== CTHT_0070330 (Exportin-T) in Chaetomium thermophilum ==

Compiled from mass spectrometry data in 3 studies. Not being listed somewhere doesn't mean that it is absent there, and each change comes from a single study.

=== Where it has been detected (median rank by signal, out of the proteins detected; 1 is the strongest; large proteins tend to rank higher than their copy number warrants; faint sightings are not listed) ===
mycelium [rank 630 of 3700 (1 study)]
cultured cells [rank 750 of 5000 (1 study)]

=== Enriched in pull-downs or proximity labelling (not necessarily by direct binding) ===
ribosome-pellet fraction of anti-FLAG pull-downs from Chaetomium thermophilum membranes | SND3-TwinStrep/CCDC47-FLAG pull-down vs wild-type control pull-down, both in the ribosome-pellet fraction | quantified only in SND3/CCDC47 pellet (n=4)